SM 35:2;O2

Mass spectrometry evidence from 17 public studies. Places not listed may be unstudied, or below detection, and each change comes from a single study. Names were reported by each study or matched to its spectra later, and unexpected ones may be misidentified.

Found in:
* heart (Mus musculus): 2 studies
* blood plasma (Mus musculus): 2 studies
* subcutaneous adipose tissue (Homo sapiens): 1 study
* visceral adipose tissue (Homo sapiens): 1 study
* 22Rv1 cells (Homo sapiens): 1 study
* A375 cells (Homo sapiens): 1 study
* blood plasma (Homo sapiens): 1 study
* aortic valve (Homo sapiens): 1 study
* blood (Homo sapiens): 1 study
* HT-1080 cells (Homo sapiens): 1 study
* kidney (Mus musculus): 1 study
* lung (Mus musculus): 1 study
* mPDAC1 cells (Mus musculus): 1 study
* pancreatic cancer cells (Mus musculus): 1 study
* blood serum (Rattus norvegicus): 1 study
* blood plasma (Rattus norvegicus): 1 study
* hippocampus (Rattus norvegicus): 1 study
* kidney (Rattus norvegicus): 1 study

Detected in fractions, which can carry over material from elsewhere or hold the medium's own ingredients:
* skeletal muscle, mitochondria (Homo sapiens): 1 study
* kidney cortex, mitochondria (Rattus norvegicus): 1 study

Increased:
* tricuspid aortic valve tissue from female patients with fibro-calcific aortic valve disease | fibrotic vs mildly diseased section | 2.8x (n=6)
* tricuspid aortic valve tissue from female patients with fibro-calcific aortic valve disease | calcific vs mildly diseased section | 3.6x (n=6)
* tricuspid aortic valve tissue from male patients with fibro-calcific aortic valve disease | calcific vs mildly diseased section | 1.9x (n=8)
* bicuspid aortic valve tissue from female patients with fibro-calcific aortic valve disease | calcific vs mildly diseased section | 3.4x (n=4)
* bicuspid aortic valve tissue from male patients with fibro-calcific aortic valve disease | calcific vs mildly diseased section | 2.2x (n=4)
* blood plasma of adult male FVB/N mice | swim training (4 weeks) vs non-swimming | 1.5x (n=6)